LGALS9B, Galectin-9B in Homo sapiens

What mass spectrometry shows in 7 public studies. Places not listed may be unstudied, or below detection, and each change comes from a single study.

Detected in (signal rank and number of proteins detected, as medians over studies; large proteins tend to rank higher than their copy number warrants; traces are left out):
• urinary bladder [rank 2100 of 4600 (1 study)]
• spleen [rank 2100 of 3200 (1 study)]
• bronchial epithelial cells [rank 2400 of 3700 (1 study)]
• monocyte-derived mature dendritic cells (Homo sapiens with Human alphaherpesvirus 1) [rank 2500 of 3900 (1 study)]
• medulloblastoma [rank 5000 of 7200 (1 study)]

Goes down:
• in vitro stimulated primary human T cells; chronic vs acute stimulation at day 6: 9.3x (n=3)
• in vitro stimulated primary human T cells; chronic vs acute stimulation at day 8: 6.2x (n=3)

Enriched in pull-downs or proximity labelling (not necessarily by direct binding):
• anti-mesothelin immunoprecipitates from human NOMO-1 acute myeloid leukemia cells; MSLN immunoprecipitation in wild-type vs MSLN knockout cells: 4.9x (n=5)